Mfap4 Microfibril-associated glycoprotein 4, Mus musculus [Q9D1H9]

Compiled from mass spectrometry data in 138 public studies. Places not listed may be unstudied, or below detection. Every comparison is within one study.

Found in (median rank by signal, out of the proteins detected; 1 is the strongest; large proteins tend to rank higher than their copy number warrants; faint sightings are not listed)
superior mesenteric artery	#17 of 2400 (1 study)
aortic root	#37 of 2400 (1 study)
aortic arch	#74 of 1300 (2 studies, 35 to 110)
carotid artery	#40 of 300 (1 study)
thoracic aorta	#190 of 4400 (2 studies, 49 to 330)
aorta	#160 of 2800 (6 studies, 24 to 430)
amniotic fluid	#110 of 530 (1 study)
lung	#380 of 5000 (19 studies, middle half 210 to 660)
back skin dermis	#240 of 1900 (1 study)
ear dermis	#380 of 2000 (1 study)
spleen	#870 of 8100 (7 studies, 410 to 3300)
forepaw	#640 of 3500 (1 study)
colon (Mus musculus with Citrobacter rodentium)	#760 of 4700 (1 study)
bronchoalveolar lavage fluid	#360 of 1100 (1 study)
cerebrospinal fluid	#510 of 2100 (2 studies, 410 to 610)
blood plasma	#390 of 1200 (4 studies, 290 to 490)
soleus muscle	#820 of 4600 (4 studies, 570 to 1500)
paw skin	#1000 of 6900 (2 studies, 690 to 1400)
lung tumor	#1100 of 5500 (1 study)
stomach	#1400 of 8000 (2 studies, 1000 to 1800)
tendon	#1000 of 3600 (1 study)
kidney glomerulus	#1600 of 8800 (1 study)
skin	#870 of 2600 (3 studies, 460 to 1200)
left atrium	#1300 of 5300 (2 studies, 360 to 2200)
gastrocnemius muscle	#1000 of 3400 (3 studies, 680 to 1800)
heart left ventricle	#920 of 2500 (2 studies, 730 to 1100)
testis	#1600 of 7200 (5 studies, 660 to 3600)
colon	#1400 of 4800 (7 studies, 700 to 2400)
cecum	#1300 of 4200 (1 study)
heart	#1400 of 4200 (18 studies, middle half 1200 to 2300)
subcutaneous adipose tissue	#2100 of 8700 (1 study)
right atrium	#1700 of 5500 (2 studies, 480 to 3000)
calvaria	#1900 of 4600 (1 study)
rectus femoris muscle	#1400 of 2700 (1 study)
small intestine	#2400 of 6900 (1 study)
pancreas	#2500 of 7400 (2 studies, 2200 to 2900)
skeletal muscle	#2000 of 4600 (5 studies, 1200 to 2300)
tibialis anterior muscle	#1600 of 3000 (1 study)
cecal submucosal edema	#1400 of 2100 (1 study)
subcutaneous white adipose tissue	#2600 of 6900 (2 studies, 1800 to 3300)
visceral adipose tissue	#2500 of 6300 (2 studies, 2500 to 2600)
epididymal white adipose tissue	#2300 of 4800 (5 studies, 1400 to 2800)
ovary	#2700 of 6900 (2 studies, 2600 to 2800)
sciatic nerve	#2900 of 6700 (4 studies, 2000 to 3900)
thymus	#3100 of 7900 (2 studies, 1500 to 4800)
gastric epithelial cells	#2400 of 4400 (1 study)
right ventricle	#2500 of 4900 (2 studies)
brown adipose tissue	#2700 of 5400 (4 studies, 2000 to 3500)
neuroblastoma tumor	#3400 of 8200 (2 studies, 3100 to 3700)
dorsal root ganglion	#3600 of 8800 (2 studies, 2500 to 4700)
left ventricle	#2700 of 4900 (3 studies, 1900 to 3300)
back skin	#2300 of 3600 (1 study)
kidney	#3400 of 7400 (3 studies, 2000 to 5000)
intestine	#3500 of 7800 (2 studies, 2400 to 4500)
liver	#3400 of 7400 (10 studies, middle half 2900 to 4700)
proximal colon	#3100 of 5900 (1 study)
muscle	#2300 of 3500 (1 study)
distal colon	#3200 of 6000 (1 study)
diaphragm	#3300 of 6100 (1 study)
intestinal epithelial cells	#3900 of 7300 (1 study)
pelvis	#3700 of 6100 (1 study)
cardiomyocytes	#3600 of 5500 (1 study)
forearm bone	#3900 of 6400 (1 study)
ileum	#4000 of 6100 (1 study)

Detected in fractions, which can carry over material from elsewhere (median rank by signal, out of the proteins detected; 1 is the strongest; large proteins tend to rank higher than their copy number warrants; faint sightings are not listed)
lung, insoluble fraction	#160 of 2000 (1 study)
blood serum, glycoprotein enrichment	#120 of 600 (1 study)
lung, nuclear extract	#680 of 7400 (1 study)
heart left ventricle, soluble fraction	#1000 of 5500 (1 study)

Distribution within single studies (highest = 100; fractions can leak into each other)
paw skin 100, sciatic nerve 21, dorsal root ganglion 15

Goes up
secretome of cultured mouse dermal fibroblasts; Fbn1 G234D/G234D homozygous mutant vs wild type: 3.4-fold (n=3)
forepaws of mice; RDEB vs wild type, 10 weeks old: 2.1-fold (n=3)
livers of adult female mice after 24 h fasting; hepatocyte Tsc1 knockout with RagA GTP vs wild type: 1.3-fold (n=4)
lung of adult male C57BL/6 mice; LPS plus insulin vs saline control: 1.7-fold (n=3)
back skin of mice; old vs young: 2.1-fold (n=4)
back skin of adult mice; cligosiban vs vehicle gel, both with imiquimod: 1.6-fold (n=6)

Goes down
aorta arch of adult male Ldlr-/- mice; high-fat diet vs normal chow diet: 1.5-fold (n=5)
aorta segments of adult male Ldlr-/- mice; angiotensin II infusion vs saline: 1.7-fold (n=48)
aorta of Ldlr-deficient mice; high-fat diet vs regular chow diet, 6 months: 1.6-fold (n=4)
decellularized extracellular matrix of colon from mice; DSS colitis day 10 vs healthy: 1.9-fold (n=5)
duodenum of adult MCPT5WT x ST2f/f littermate control mice; Hpb infection (day 14) vs naive, in control mice: 2.1-fold (n=4)
epididymal visceral white adipose tissue of mice; 4 weeks high-fat diet then 4 weeks chow vs 8 weeks regular chow: 1.9-fold (n=5)
medium conditioned for 24 h by gonadal white adipose tissue adipocytes from high-fat-diet-fed mice; medium from Atg7 knockout adipocytes vs medium from wild type adipocytes, both on high-fat diet: 1.7-fold (n=4)
kidney of C57BL/6J mice; 4 weeks vs 1 week of age: 2.5-fold (n=10)
decellularized and ECM-enriched liver of C57BL/6 mice; MC38 liver metastases vs intact liver: 2-fold (n=4)
liver of mice; high-fat diet vs normal chow diet: 1.8-fold (n=8)
subcutaneous white adipose tissue of adult male C57BL/6 mice; high-fat diet in low responders vs control diet: 1.9-fold (n=5)
superior mesenteric artery of 14-week-old mice; smooth muscle-specific LRP1 knockout vs wild type: 1.9-fold (n=4)

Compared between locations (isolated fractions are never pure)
Mus musculus; distal vs proximal colon epithelium: 2-fold higher (n=4)
Mus musculus nuclear extract; lung vs liver, ZT7: quantified only in Lung ZT7 (n=3)